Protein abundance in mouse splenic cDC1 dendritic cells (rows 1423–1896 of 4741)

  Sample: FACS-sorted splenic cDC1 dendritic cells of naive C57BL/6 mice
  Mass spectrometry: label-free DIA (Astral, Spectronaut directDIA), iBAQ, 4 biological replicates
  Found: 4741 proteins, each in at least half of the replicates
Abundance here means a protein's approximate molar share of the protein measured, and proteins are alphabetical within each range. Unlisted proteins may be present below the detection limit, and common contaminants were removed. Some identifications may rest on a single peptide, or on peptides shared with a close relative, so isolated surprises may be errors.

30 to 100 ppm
  Abcf2 (ATP-binding cassette sub-family F member 2)
  Abraxas2 (BRISC complex subunit Abraxas 2)
  Acadvl (Very long-chain specific acyl-CoA dehydrogenase, mitochondrial)
  Acat2 (Acetyl-CoA acetyltransferase, cytosolic)
  Acbd3 (Golgi resident protein GCP60)
  Acot1 (Acyl-coenzyme A thioesterase 1)
  Acot13 (Acyl-coenzyme A thioesterase 13)
  Acp6 (Lysophosphatidic acid phosphatase type 6)
  Acsl5 (Long-chain-fatty-acid--CoA ligase 5)
  Acss1 (Acetyl-coenzyme A synthetase 2-like, mitochondrial)
  Ada (Adenosine deaminase)
  Add1 (Alpha-adducin)
  Add3 (Gamma-adducin)
  Adprs (ADP-ribosylhydrolase ARH3)
  Adss1 (Adenylosuccinate synthetase isozyme 1)
  Afg2a (ATPase family gene 2 protein homolog A)
  Aimp2 (Aminoacyl tRNA synthase complex-interacting multifunctional protein 2)
  Akt1 (RAC-alpha serine/threonine-protein kinase)
  Alad (Delta-aminolevulinic acid dehydratase)
  Aldh1a2 (Retinal dehydrogenase 2)
  Aldh1b1 (Aldehyde dehydrogenase X, mitochondrial)
  Aldh6a1 (Methylmalonate-semialdehyde/malonate-semialdehyde dehydrogenase [acylating], mitochondrial)
  Ankrd44 (Serine/threonine-protein phosphatase 6 regulatory ankyrin repeat subunit B)
  Ap2a2 (AP-2 complex subunit alpha-2)
  Ap3d1 (AP-3 complex subunit delta-1)
  Ap3m1 (AP-3 complex subunit mu-1)
  Apmap (Adipocyte plasma membrane-associated protein)
  Apool (MICOS complex subunit Mic27)
  Arf4 (ADP-ribosylation factor 4)
  Arfip1 (Arfaptin-1)
  Arhgap15 (Rho GTPase-activating protein 15)
  Arhgap18 (Rho GTPase-activating protein 18)
  Arhgef6 (Rho guanine nucleotide exchange factor 6)
  Arhgef7 (Rho guanine nucleotide exchange factor 7)
  Arpin (Arpin)
  Arsb (Arylsulfatase B)
  As3mt (Arsenite methyltransferase)
  Asrgl1 (Isoaspartyl peptidase/L-asparaginase)
  Atf1 (Cyclic AMP-dependent transcription factor ATF-1)
  Atl3 (Atlastin-3)
  Atp1a2 (Sodium/potassium-transporting ATPase subunit alpha-2)
  Atp6v1d (V-type proton ATPase subunit D)
  Atxn10 (Ataxin-10)
  Atxn2l (Ataxin-2-like protein)
  Bacc1 (BPTF-associated chromatin complex component 1)
  Bag1 (BAG family molecular chaperone regulator 1)
  Batf3 (Basic leucine zipper transcriptional factor ATF-like 3)
  Bax (Apoptosis regulator BAX)
  Baz1a (Bromodomain adjacent to zinc finger domain protein 1A)
  Baz1b (Tyrosine-protein kinase BAZ1B)
  Bcas2 (Pre-mRNA-splicing factor SPF27)
  Bcl7b (B-cell CLL/lymphoma 7 protein family member B)
  Bcl7c (B-cell CLL/lymphoma 7 protein family member C)
  Bphl (Serine hydrolase BPHL)
  Bpnt1 (3'(2'),5'-bisphosphate nucleotidase 1)
  Bri3bp (BRI3-binding protein)
  Btk (Tyrosine-protein kinase BTK)
  Bzw2 (eIF5-mimic protein 1)
  Cad (Multifunctional protein CAD)
  Camk2d (Calcium/calmodulin-dependent protein kinase type II subunit delta)
  Carhsp1 (Calcium-regulated heat stable protein 1)
  Cars1 (Cysteine--tRNA ligase, cytoplasmic)
  Casp7 (Caspase-7)
  Cbl (E3 ubiquitin-protein ligase CBL)
  Ccar2 (Cell cycle and apoptosis regulator protein 2)
  Ccdc88b (Coiled-coil domain-containing protein 88B)
  Cdc73 (Parafibromin)
  Cdk11b (Cyclin-dependent kinase 11B)
  Cherp (Calcium homeostasis endoplasmic reticulum protein)
  Cirbp (Cold-inducible RNA-binding protein)
  Ckap4 (Cytoskeleton-associated protein 4)
  Clpp (ATP-dependent Clp protease proteolytic subunit, mitochondrial)
  Cmas (N-acylneuraminate cytidylyltransferase)
  Cmpk2 (UMP-CMP kinase 2, mitochondrial)
  Cops5 (COP9 signalosome complex subunit 5)
  Cpox (Oxygen-dependent coproporphyrinogen-III oxidase, mitochondrial)
  Cpsf2 (Cleavage and polyadenylation specificity factor subunit 2)
  Cpsf3 (Cleavage and polyadenylation specificity factor subunit 3)
  Crip2 (Cysteine-rich protein 2)
  Cryl1 (Lambda-crystallin homolog)
  Csnk1a1 (Casein kinase I isoform alpha)
  Csnk2a2 (Casein kinase II subunit alpha')
  Cstf1 (Cleavage stimulation factor subunit 1)
  Ctnnb1 (Catenin beta-1)
  Ctnnbl1 (Beta-catenin-like protein 1)
  Ctsa (Lysosomal protective protein)
  Ctsc (Dipeptidyl peptidase 1)
  Cutc (Copper homeostasis protein cutC homolog)
  Cyba (Cytochrome b-245 light chain)
  Cyfip1 (Cytoplasmic FMR1-interacting protein 1)
  Cyth4 (Cytohesin-4)
  Dbr1 (Lariat debranching enzyme)
  Dctn3 (Dynactin subunit 3)
  Ddrgk1 (DDRGK domain-containing protein 1)
  Ddx18 (ATP-dependent RNA helicase DDX18)
  Ddx19a (ATP-dependent RNA helicase DDX19A)
  Dera (Deoxyribose-phosphate aldolase)
  Dffa (DNA fragmentation factor subunit alpha)
  Dglucy (D-glutamate cyclase, mitochondrial)
  Dguok (Deoxyguanosine kinase, mitochondrial)
  Dhrs4 (Dehydrogenase/reductase SDR family member 4)
  Dhrs7 (Dehydrogenase/reductase SDR family member 7)
  Diaph1 (Protein diaphanous homolog 1)
  Dnajb1 (DnaJ homolog subfamily B member 1)
  Dnajb6 (DnaJ homolog subfamily B member 6)
  Dnajc7 (DnaJ homolog subfamily C member 7)
  Dnm1l (Dynamin-1-like protein)
  Dnmt1 (DNA (cytosine-5)-methyltransferase 1)
  Dock8 (Dedicator of cytokinesis protein 8)
  Dpf2 (Zinc finger protein ubi-d4)
  Dr1 (Protein Dr1)
  Drg1 (Developmentally-regulated GTP-binding protein 1)
  Drg2 (Developmentally-regulated GTP-binding protein 2)
  Eefsec (Selenocysteine-specific elongation factor)
  Ehd1 (EH domain-containing protein 1)
  Ehd3 (EH domain-containing protein 3)
  Eif1ax (Eukaryotic translation initiation factor 1A, X-chromosomal)
  Eif2a (Eukaryotic translation initiation factor 2A)
  Eif4g2 (Eukaryotic translation initiation factor 4 gamma 2)
  Elane (Neutrophil elastase)
  Eloa (Elongin-A)
  Emc8 (ER membrane protein complex subunit 8)
  Emd (Emerin)
  Emg1 (Ribosomal RNA small subunit methyltransferase NEP1)
  Eml4 (Echinoderm microtubule-associated protein-like 4)
  Eno3 (Beta-enolase)
  Enoph1 (Enolase-phosphatase E1)
  Eps15 (Epidermal growth factor receptor substrate 15)
  Epsti1 (Epithelial-stromal interaction protein 1)
  Erlin1 (Erlin-1)
  Ero1a (ERO1-like protein alpha)
  Ero1b (ERO1-like protein beta)
  Esyt2 (Extended synaptotagmin-2)
  Etfdh (Electron transfer flavoprotein-ubiquinone oxidoreductase, mitochondrial)
  Exosc1 (Exosome complex component CSL4)
  Exosc2 (Exosome complex component RRP4)
  Exosc4 (Exosome complex component RRP41)
  Exosc5 (Exosome complex component RRP46)
  Exosc8 (Exosome complex component RRP43)
  F13a1 (Coagulation factor XIII A chain)
  Faf2 (FAS-associated factor 2)
  FAM120A (Constitutive coactivator of PPAR-gamma-like protein 1)
  Fam162a (Protein FAM162A)
  Fam50a (Protein FAM50A)
  Fam98b (Protein FAM98B)
  Fgb (Fibrinogen beta chain)
  Fgg (Fibrinogen gamma chain)
  Flii (Protein flightless-1 homolog)
  Fmnl2 (Formin-like protein 2)
  Fyb1 (FYN-binding protein 1)
  Gabpa (GA-binding protein alpha chain)
  Galk1 (Galactokinase)
  Gcat (2-amino-3-ketobutyrate coenzyme A ligase, mitochondrial)
  Gfus (GDP-L-fucose synthase)
  Gimap7 (Q8GTPase, IMAP family member 7)
  Git2 (ARF GTPase-activating protein GIT2)
  Glb1 (Beta-galactosidase)
  Gmppa (Mannose-1-phosphate guanylyltransferase regulatory subunit alpha)
  Gng12 (Guanine nucleotide-binding protein G(I)/G(S)/G(O) subunit gamma-12)
  Gnl1 (Guanine nucleotide-binding protein-like 1)
  Gnl3 (Guanine nucleotide-binding protein-like 3)
  Gnpda2 (Glucosamine-6-phosphate deaminase 2)
  Gns (N-acetylglucosamine-6-sulfatase)
  Gps1 (COP9 signalosome complex subunit 1)
  Grap2 (GRB2-related adaptor protein 2)
  Grhpr (Glyoxylate reductase/hydroxypyruvate reductase)
  Gstm2 (Glutathione S-transferase Mu 2)
  Gtf2b (Transcription initiation factor IIB)
  Gtf2e2 (General transcription factor IIE subunit 2)
  Gtpbp1 (GTP-binding protein 1)
  Guk1 (Guanylate kinase)
  Haao (3-hydroxyanthranilate 3,4-dioxygenase)
  Hacd3 (Very-long-chain (3R)-3-hydroxyacyl-CoA dehydratase 3)
  Hat1 (Histone acetyltransferase type B catalytic subunit)
  Hddc2 (5'-deoxynucleotidase HDDC2)
  Hdhd2 (Haloacid dehalogenase-like hydrolase domain-containing protein 2)
  Hibadh (3-hydroxyisobutyrate dehydrogenase, mitochondrial)
  Hk2 (Hexokinase-2)
  Hmgcl (Hydroxymethylglutaryl-CoA lyase, mitochondrial)
  Hpf1 (Histone PARylation factor 1)
  Hsd17b13 (17-beta-hydroxysteroid dehydrogenase 13)
  Hsdl2 (Hydroxysteroid dehydrogenase-like protein 2)
  Hspa14 (Heat shock 70 kDa protein 14)
  Ide (Insulin-degrading enzyme)
  Ifi203 (Interferon-activable protein 203)
  Igbp1 (Immunoglobulin-binding protein 1)
  Ikzf1 (DNA-binding protein Ikaros)
  Ilkap (Integrin-linked kinase-associated serine/threonine phosphatase 2C)
  Ipo7 (Importin-7)
  Iqgap2 (Ras GTPase-activating-like protein IQGAP2)
  Kbtbd11 (Kelch repeat and BTB domain-containing protein 11)
  Kcnab2 (Voltage-gated potassium channel subunit beta-2)
  Kmo (Kynurenine 3-monooxygenase)
  Kpna1 (Importin subunit alpha-5)
  Kpna3 (Importin subunit alpha-4)
  Krt19 (Keratin, type I cytoskeletal 19)
  Lactb (Serine beta-lactamase-like protein LACTB, mitochondrial)
  Lamtor1 (Ragulator complex protein LAMTOR1)
  Lamtor2 (Ragulator complex protein LAMTOR2)
  Larp1 (La-related protein 1)
  Larp7 (La-related protein 7)
  Lars1 (Leucine--tRNA ligase, cytoplasmic)
  Letm1 (Mitochondrial proton/calcium exchanger protein)
  Lig1 (DNA ligase 1)
  Limd2 (LIM domain-containing protein 2)
  Lin7c (Protein lin-7 homolog C)
  Llph (Protein LLP homolog)
  Lman1 (Protein ERGIC-53)
  Lonp1 (Lon protease homolog, mitochondrial)
  Lpcat1 (Lysophosphatidylcholine acyltransferase 1)
  Lpxn (Leupaxin)
  Lrch4 (Leucine-rich repeat and calponin homology domain-containing protein 4)
  Lrpprc (Leucine-rich PPR motif-containing protein, mitochondrial)
  Lrrc40 (Leucine-rich repeat-containing protein 40)
  Lsm12 (Protein LSM12)
  Lsm14a (Protein LSM14 homolog A)
  Lyar (Cell growth-regulating nucleolar protein)
  Lyrm4 (LYR motif-containing protein 4)
  Mad2l1 (Mitotic spindle assembly checkpoint protein MAD2A)
  Map2k4 (Dual specificity mitogen-activated protein kinase kinase 4)
  Map2k6 (Dual specificity mitogen-activated protein kinase kinase 6)
  Map4k1 (Mitogen-activated protein kinase kinase kinase kinase 1)
  Mapk9 (Mitogen-activated protein kinase 9)
  Mbd2 (Methyl-CpG-binding domain protein 2)
  Memo1 (Protein MEMO1)
  Mix23 (Protein MIX23)
  Mob3a (MOB kinase activator 3A)
  Mob4 (MOB-like protein phocein)
  Morf4l1 (Mortality factor 4-like protein 1)
  Mospd2 (Motile sperm domain-containing protein 2)
  Mpc2 (Mitochondrial pyruvate carrier 2)
  Mpst (3-mercaptopyruvate sulfurtransferase)
  Mri1 (Methylthioribose-1-phosphate isomerase)
  Mrps23 (Small ribosomal subunit protein mS23)
  Mrto4 (mRNA turnover protein 4 homolog)
  Ms4a1 (B-lymphocyte antigen CD20)
  Msh2 (DNA mismatch repair protein Msh2)
  Myg1 (MYG1 exonuclease)
  Myo1c (Unconventional myosin-Ic)
  Naa15 (N-alpha-acetyltransferase 15, NatA auxiliary subunit)
  Napg (Gamma-soluble NSF attachment protein)
  Nceh1 (Neutral cholesterol ester hydrolase 1)
  Ncf2 (Neutrophil cytosol factor 2)
  Ncf4 (Neutrophil cytosol factor 4)
  Nckap1l (Nck-associated protein 1-like)
  Ncoa5 (Nuclear receptor coactivator 5)
  Ndufa11 (NADH dehydrogenase [ubiquinone] 1 alpha subcomplex subunit 11)
  Ndufa2 (NADH dehydrogenase [ubiquinone] 1 alpha subcomplex subunit 2)
  Ndufb7 (NADH dehydrogenase [ubiquinone] 1 beta subcomplex subunit 7)
  Ndufv2 (NADH dehydrogenase [ubiquinone] flavoprotein 2, mitochondrial)
  Necap2 (Adaptin ear-binding coat-associated protein 2)
  Nek7 (Serine/threonine-protein kinase Nek7)
  Nfatc2 (Nuclear factor of activated T-cells, cytoplasmic 2)
  Nfkb1 (Nuclear factor NF-kappa-B p105 subunit)
  Nfyc (Nuclear transcription factor Y subunit gamma)
  Nip7 (60S ribosome subunit biogenesis protein NIP7 homolog)
  Nipsnap2 (Protein NipSnap homolog 2)
  Nit2 (Omega-amidase NIT2)
  Nmral1 (NmrA-like family domain-containing protein 1)
  Nop2 (28S rRNA (cytosine-C(5))-methyltransferase)
  Nploc4 (Nuclear protein localization protein 4 homolog)
  Npm3 (Nucleoplasmin-3)
  Nqo2 (Ribosyldihydronicotinamide dehydrogenase [quinone])
  Nras (GTPase NRas)
  Nrbp1 (Nuclear receptor-binding protein)
  Nrdc (Nardilysin)
  Nrf1 (Nuclear respiratory factor 1)
  Nsdhl (Sterol-4-alpha-carboxylate 3-dehydrogenase, decarboxylating)
  Nub1 (NEDD8 ultimate buster 1)
  Nubp2 (Cytosolic Fe-S cluster assembly factor NUBP2)
  Nudcd2 (NudC domain-containing protein 2)
  Nudt16 (U8 snoRNA-decapping enzyme)
  Nudt16l1 (Tudor-interacting repair regulator protein)
  Nudt2 (Bis(5'-nucleosyl)-tetraphosphatase [asymmetrical])
  Nudt3 (Diphosphoinositol polyphosphate phosphohydrolase 1)
  Nup155 (Nuclear pore complex protein Nup155)
  Nup35 (Nucleoporin NUP35)
  Nup50 (Nuclear pore complex protein Nup50)
  Nup54 (Nuclear pore complex protein Nup54)
  Nxf1 (Nuclear RNA export factor 1)
  Ogfr (Opioid growth factor receptor)
  Otulinl (Inactive ubiquitin thioesterase OTULINL)
  Pafah1b1 (Platelet-activating factor acetylhydrolase IB subunit beta)
  Pals2 (Protein PALS2)
  Papola (Poly(A) polymerase alpha)
  Pccb (Propionyl-CoA carboxylase beta chain, mitochondrial)
  Pck2 (Phosphoenolpyruvate carboxykinase [GTP], mitochondrial)
  Pde1b (Dual specificity calcium/calmodulin-dependent 3',5'-cyclic nucleotide phosphodiesterase 1B)
  Pds5a (Sister chromatid cohesion protein PDS5 homolog A)
  Pds5b (Sister chromatid cohesion protein PDS5 homolog B)
  Pes1 (Pescadillo homolog)
  Pfas (Phosphoribosylformylglycinamidine synthase)
  Pfdn1 (Prefoldin subunit 1)
  Pglyrp1 (Peptidoglycan recognition protein 1)
  Pgm1 (Phosphoglucomutase-1)
  Pgm2 (Phosphopentomutase)
  Pgrmc1 (Membrane-associated progesterone receptor component 1)
  Phpt1 (14 kDa phosphohistidine phosphatase)
  Picalm (Phosphatidylinositol-binding clathrin assembly protein)
  Pik3ap1 (Phosphoinositide 3-kinase adapter protein 1)
  Pin1 (Peptidyl-prolyl cis-trans isomerase NIMA-interacting 1)
  Pin4 (Peptidyl-prolyl cis-trans isomerase NIMA-interacting 4)
  Pip4k2b (Phosphatidylinositol 5-phosphate 4-kinase type-2 beta)
  Pitpnb (Phosphatidylinositol transfer protein beta isoform)
  Pkn1 (Serine/threonine-protein kinase N1)
  Pkp1 (Plakophilin-1)
  Plaa (Phospholipase A-2-activating protein)
  Plin3 (Perilipin-3)
  Plrg1 (Pleiotropic regulator 1)
  Pmpca (Mitochondrial-processing peptidase subunit alpha)
  Pnliprp1 (Inactive pancreatic lipase-related protein 1)
  Pold2 (DNA polymerase delta subunit 2)
  Poldip3 (Polymerase delta-interacting protein 3)
  Polr2a (DNA-directed RNA polymerase II subunit RPB1)
  Polr2b (DNA-directed RNA polymerase II subunit RPB2)
  Polr2c (DNA-directed RNA polymerase II subunit RPB3)
  Polr2d (DNA-directed RNA polymerase II subunit RPB4)
  Polr2k (DNA-directed RNA polymerases I, II, and III subunit RPABC4)
  Por (NADPH--cytochrome P450 reductase)
  Ppil4 (Peptidyl-prolyl cis-trans isomerase-like 4)
  Ppme1 (Protein phosphatase methylesterase 1)
  Ppp1r14b (Protein phosphatase 1 regulatory subunit 14B)
  Ppp1r18 (Phostensin)
  Ppp1r9b (Neurabin-2)
  Ppp2r2a (Serine/threonine-protein phosphatase 2A 55 kDa regulatory subunit B alpha isoform)
  Ppp4c (Serine/threonine-protein phosphatase 4 catalytic subunit)
  Ppp5c (Serine/threonine-protein phosphatase 5)
  Ppp6c (Serine/threonine-protein phosphatase 6 catalytic subunit)
  Ppp6r1 (Serine/threonine-protein phosphatase 6 regulatory subunit 1)
  Prcp (Lysosomal Pro-X carboxypeptidase)
  Prkar2a (cAMP-dependent protein kinase type II-alpha regulatory subunit)
  Prpf3 (U4/U6 small nuclear ribonucleoprotein Prp3)
  Prpf4 (U4/U6 small nuclear ribonucleoprotein Prp4)
  Prpf6 (Pre-mRNA-processing factor 6)
  Prps2 (Ribose-phosphate pyrophosphokinase 2)
  Prpsap1 (Phosphoribosyl pyrophosphate synthase-associated protein 1)
  Prrc1 (Protein PRRC1)
  Prtn3 (Myeloblastin)
  Psmb5 (Proteasome subunit beta type-5)
  Psmd9 (26S proteasome non-ATPase regulatory subunit 9)
  Psmf1 (Proteasome inhibitor PI31 subunit)
  Psmg3 (Proteasome assembly chaperone 3)
  Psph (Phosphoserine phosphatase)
  Ptgr3 (Prostaglandin reductase-3)
  Ptp4a2 (Protein tyrosine phosphatase type IVA 2)
  Ptrhd1 (Putative peptidyl-tRNA hydrolase PTRHD1)
  Pts (6-pyruvoyl tetrahydrobiopterin synthase)
  Pttg1ip (Pituitary tumor-transforming gene 1 protein-interacting protein)
  Pum3 (Pumilio homolog 3)
  Q91V76 (Ester hydrolase C11orf54 homolog)
  Rab4b (Ras-related protein Rab-4B)
  Rabep2 (Rab GTPase-binding effector protein 2)
  Ranbp2 (E3 SUMO-protein ligase RanBP2)
  Rap1gds1 (Rap1 GTPase-GDP dissociation stimulator 1)
  Rap2c (Ras-related protein Rap-2c)
  Rassf2 (Ras association domain-containing protein 2)
  Rbm12 (RNA-binding protein 12)
  Rbm22 (Pre-mRNA-splicing factor RBM22)
  Rbm42 (RNA-binding protein 42)
  Rbmxl1 (RNA binding motif protein, X-linked-like-1)
  Reep5 (Receptor expression-enhancing protein 5)
  Rel (Proto-oncogene c-Rel)
  Rela (Transcription factor p65)
  Rer1 (Protein RER1)
  Retnlg (Resistin-like gamma)
  Rfc2 (Replication factor C subunit 2)
  Rfc3 (Replication factor C subunit 3)
  Rfc4 (Replication factor C subunit 4)
  Rfc5 (Replication factor C subunit 5)
  Rheb (GTP-binding protein Rheb)
  Rhou (Rho-related GTP-binding protein RhoU)
  Ripk3 (Receptor-interacting serine/threonine-protein kinase 3)
  Rnase1 (Ribonuclease pancreatic)
  Rnaseh2b (Ribonuclease H2 subunit B)
  Rnaseh2c (Ribonuclease H2 subunit C)
  Rnf114 (E3 ubiquitin-protein ligase RNF114)
  Rps19bp1 (Active regulator of SIRT1)
  Rtn4 (Reticulon-4)
  Rufy1 (RUN and FYVE domain-containing protein 1)
  S100a14 (Protein S100-A14)
  S100a16 (Protein S100-A16)
  S100a6 (Protein S100-A6)
  Sacm1l (Phosphatidylinositol-3-phosphatase SAC1)
  Safb (Scaffold attachment factor B1)
  Samm50 (Sorting and assembly machinery component 50 homolog)
  Sart1 (U4/U6.U5 tri-snRNP-associated protein 1)
  Sart3 (Spliceosome associated factor 3, U4/U6 recycling protein)
  Scfd1 (Sec1 family domain-containing protein 1)
  Scly (Selenocysteine lyase)
  Scpep1 (Retinoid-inducible serine carboxypeptidase)
  Sdhc (Succinate dehydrogenase cytochrome b560 subunit, mitochondrial)
  Sec13 (Protein SEC13 homolog)
  Sec23a (Protein transport protein Sec23A)
  Sec62 (Translocation protein SEC62)
  Selenbp1 (Methanethiol oxidase)
  Sepsecs (O-phosphoseryl-tRNA(Sec) selenium transferase)
  Sgta (Small glutamine-rich tetratricopeptide repeat-containing protein alpha)
  Sh3gl1 (Endophilin-A2)
  Skic8 (Superkiller complex protein 8)
  Slc25a1 (Tricarboxylate transport protein, mitochondrial)
  Slc25a13 (Electrogenic aspartate/glutamate antiporter SLC25A13, mitochondrial)
  Slc3a2 (Amino acid transporter heavy chain SLC3A2)
  Slk (STE20-like serine/threonine-protein kinase)
  Smap (Small acidic protein)
  Smarca2 (SWI/SNF-related matrix-associated actin-dependent regulator of chromatin subfamily A member 2)
  Sms (Spermine synthase)
  Snap29 (Synaptosomal-associated protein 29)
  Snrpc (U1 small nuclear ribonucleoprotein C)
  Snx9 (Sorting nexin-9)
  Soat1 (Sterol O-acyltransferase 1)
  Sord (Sorbitol dehydrogenase)
  Spag9 (C-Jun-amino-terminal kinase-interacting protein 4)
  Spi1 (Transcription factor PU.1)
  Sra1 (Steroid receptor RNA activator 1)
  Srp54 (Signal recognition particle subunit SRP54)
  Srprb (Signal recognition particle receptor subunit beta)
  Srrm2 (Serine/arginine repetitive matrix protein 2)
  Stard5 (StAR-related lipid transfer protein 5)
  Stat5b (Signal transducer and activator of transcription 5B)
  Sting1 (Stimulator of interferon genes protein)
  Stk10 (Serine/threonine-protein kinase 10)
  Stk3 (Serine/threonine-protein kinase 3)
  Syf2 (Pre-mRNA-splicing factor SYF2)
  Syngr2 (Synaptogyrin-2)
  Tbc1d15 (TBC1 domain family member 15)
  Tecr (Very-long-chain enoyl-CoA reductase)
  Thbs1 (Thrombospondin-1)
  Thumpd3 (tRNA (guanine(6)-N(2))-methyltransferase THUMP3)
  Thyn1 (Thymocyte nuclear protein 1)
  Tia1 (Cytotoxic granule associated RNA binding protein TIA1)
  Tifab (TRAF-interacting protein with FHA domain-containing protein B)
  Timm44 (Mitochondrial import inner membrane translocase subunit TIM44)
  Tm9sf3 (Transmembrane 9 superfamily member 3)
  Tmco1 (Calcium load-activated calcium channel)
  Tmx1 (Thioredoxin-related transmembrane protein 1)
  Tnfaip8 (Tumor necrosis factor alpha-induced protein 8)
  Tomm22 (Mitochondrial import receptor subunit TOM22 homolog)
  Tomm40 (Mitochondrial import receptor subunit TOM40 homolog)
  Tomm70 (Mitochondrial import receptor subunit TOM70)
  Tpk1 (Thiamine pyrophosphokinase 1)
  Tpp1 (Tripeptidyl-peptidase 1)
  Tpp2 (Tripeptidyl-peptidase 2)
  Tpr (Nucleoprotein TPR)
  Tra2a (Transformer-2 protein homolog alpha)
  Trappc3 (Trafficking protein particle complex subunit 3)
  Trim25 (E3 ubiquitin/ISG15 ligase TRIM25)
  Trnt1 (CCA tRNA nucleotidyltransferase 1, mitochondrial)
  Tsfm (Elongation factor Ts, mitochondrial)
  Tsg101 (Tumor susceptibility gene 101 protein)
  Tsnax (Translin-associated protein X)
  Ttc38 (Tetratricopeptide repeat protein 38)
  Tubb1 (Tubulin beta-1 chain)
  Twf1 (Twinfilin-1)
  Uba6 (Ubiquitin-like modifier-activating enzyme 6)
  Ubap2l (Ubiquitin-associated protein 2-like)
  Ube2t (Ubiquitin-conjugating enzyme E2 T)
  Ubfd1 (Ubiquitin domain-containing protein UBFD1)
  Ubl4a (Ubiquitin-like protein 4A)
  Ubqln2 (Ubiquilin-2)
  Upf1 (Regulator of nonsense transcripts 1)
  Uqcrq (Cytochrome b-c1 complex subunit 8)
  Usp39 (Ubiquitin carboxyl-terminal hydrolase 39)
  Vac14 (Protein VAC14 homolog)
  Vps26b (Vacuolar protein sorting-associated protein 26B)
  Vps28 (Vacuolar protein sorting-associated protein 28 homolog)
  Vps36 (Vacuolar protein-sorting-associated protein 36)
  Washc1 (WASH complex subunit 1)
  Wbp11 (WW domain-binding protein 11)
  Wbp2 (WW domain-binding protein 2)
  Xpnpep1 (Xaa-Pro aminopeptidase 1)
  Zc3h15 (Zinc finger CCCH domain-containing protein 15)
  Zg16 (Zymogen granule membrane protein 16)
  Zmpste24 (CAAX prenyl protease 1 homolog)
  Zranb2 (Zinc finger Ran-binding domain-containing protein 2)